**tin-10 (Mitochondrial import inner membrane translocase subunit Tim10), Caenorhabditis elegans [Q9Y0V6]**

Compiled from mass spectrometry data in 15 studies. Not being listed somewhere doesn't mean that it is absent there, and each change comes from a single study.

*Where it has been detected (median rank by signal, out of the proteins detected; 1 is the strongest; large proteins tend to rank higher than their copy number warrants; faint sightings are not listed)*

- whole body — #950 of 5100 (4 studies, 780 to 2200)
- L4 larva — #1800 of 6000 (1 study)
- whole organism — #1500 of 4100 (4 studies, 1000 to 1800)
- young adult — #1800 of 5200 (2 studies, 1700 to 1900)
- adult worm — #1200 of 2100 (1 study)
- larva — #1700 of 3300 (1 study)
- whole animal — #2400 of 5200 (2 studies, 1300 to 3400)

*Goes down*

- adult day 5 vs adult day 1, in single whole adult Caenorhabditis elegans worms: 1.5× (n=11)
- day 5 vs day 1 of adulthood, wild type, in whole adult C. elegans worms: 1.7× (n=4)